# Rattus norvegicus Importin subunit alpha (Kpna3)

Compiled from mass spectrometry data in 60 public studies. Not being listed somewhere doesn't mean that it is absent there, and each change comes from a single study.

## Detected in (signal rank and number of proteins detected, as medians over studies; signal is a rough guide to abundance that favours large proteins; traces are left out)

• astrocytes; rank 740 of 3700 (1 study)
• nucleus accumbens; rank 1300 of 5900 (2 studies, 950 to 1600)
• skeletal muscle; rank 990 of 3400 (1 study)
• heart left ventricle; rank 1000 of 3600 (2 studies, 830 to 1200)
• cardiac fibroblasts; rank 920 of 2800 (1 study)
• hippocampus; rank 1300 of 4600 (8 studies, middle half 1200 to 1800)
• testis; rank 1200 of 4400 (2 studies, 1100 to 1400)
• bone marrow mesenchymal stromal cells; rank 1800 of 7300 (1 study)
• cerebellar white matter; rank 1500 of 4900 (1 study)
• cortical neurons; rank 1300 of 3300 (2 studies, 1100 to 1400)
• NR8383 cells; rank 1700 of 6000 (1 study)
• left atrium; rank 1700 of 5600 (1 study)
• right atrium; rank 1800 of 5700 (1 study)
• submandibular gland; rank 1600 of 4700 (1 study)
• prostate; rank 1500 of 3900 (1 study)
• trigeminal ganglion; rank 1700 of 4800 (1 study)
• left ventricle; rank 1800 of 5400 (1 study)
• right ventricle; rank 1800 of 5300 (1 study)
• cerebellum molecular layer; rank 1800 of 5100 (1 study)
• INS-1E cells; rank 2100 of 6300 (2 studies, 1500 to 2600)
• PC12 cells; rank 1600 of 3700 (2 studies, 1300 to 2000)
• neocortex; rank 1500 of 3300 (1 study)
• oligodendrocyte precursor cells; rank 1600 of 3400 (1 study)
• brain; rank 1600 of 3600 (4 studies, 1100 to 2100)
• cultured neuronal cells; rank 2100 of 6300 (1 study)
• heart; rank 1800 of 4600 (5 studies, 1400 to 3100)
• medial prefrontal cortex; rank 1800 of 4500 (1 study)
• medial amygdala; rank 1900 of 4500 (1 study)
• spinal cord; rank 2300 of 6700 (2 studies, 330 to 4300)
• heart primordium; rank 2800 of 7200 (1 study)
• atrial cardiomyocytes; rank 2200 of 4400 (1 study)
• frontal cortex; rank 2600 of 5800 (2 studies, 2500 to 2600)
• kidney tubules; rank 2600 of 5900 (1 study)
• primitive heart tube; rank 3100 of 7100 (1 study)
• neurointermediate lobe of pituitary; rank 3200 of 7400 (2 studies, 2200 to 4100)
• kidney; rank 3200 of 7300 (3 studies, 2900 to 4600)
• cardiomyocytes; rank 2400 of 4000 (3 studies, 880 to 3500)
• liver; rank 2400 of 3900 (4 studies, 1500 to 2500)
• cerebral cortex; rank 2500 of 3900 (1 study)
• glomerulus; rank 3300 of 6200 (1 study)
• INS-1 cells; rank 3000 of 5000 (1 study)
• lung; rank 4400 of 7600 (2 studies, 1900 to 6900)

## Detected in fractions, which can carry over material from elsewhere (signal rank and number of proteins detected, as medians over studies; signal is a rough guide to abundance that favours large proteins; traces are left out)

• INS-1E cells, nucleus; rank 890 of 9300 (1 study)
• INS-1E cells, cytoplasm; rank 1900 of 6800 (1 study)

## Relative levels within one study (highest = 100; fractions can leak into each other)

• skeletal muscle 100, testis 70, lung 40, kidney 23
• fractions of INS-1E cells: nucleus 100, cytoplasm 28, whole 17, membranes 12

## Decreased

• 3 days of differentiation vs undifferentiated myoblasts — membrane-enriched fraction of rat L6 myoblast cell line differentiated into myotubes — 1.5x (n=3)

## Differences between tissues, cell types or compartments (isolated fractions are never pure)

• defect callus with scaffold vs contralateral bone, diabetic rats, 21 days — femoral bone tissue of rats — 1.4x lower (n=4)
• membrane fraction vs total lysate — Rattus norvegicus INS-1E cells — 1.7x lower (n=3)
• nucleus vs total lysate — Rattus norvegicus INS-1E cells — 5.7x higher (n=3)
• lung vs kidney — Rattus norvegicus — 1.6x higher (n=4)
• leg muscle vs kidney — Rattus norvegicus — 4.7x higher (n=4)
• testis vs kidney — Rattus norvegicus — 3.1x higher (n=4)

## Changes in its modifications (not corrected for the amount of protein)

• S56 phosphorylation (Q56R18): thapsigargin vs untreated — differentiated rat L6 myotubes — 2.5x higher (n=4)
• S60 phosphorylation (Q56R18): myocardial hypertrophy and fibrosis model vs control — rat cardiac cells in an in vitro model of myocardial hypertrophy and fibrosis — 3.1x lower (n=3)
• S60 phosphorylation (Q56R18): thapsigargin vs untreated — differentiated rat L6 myotubes — 1.6x higher (n=4)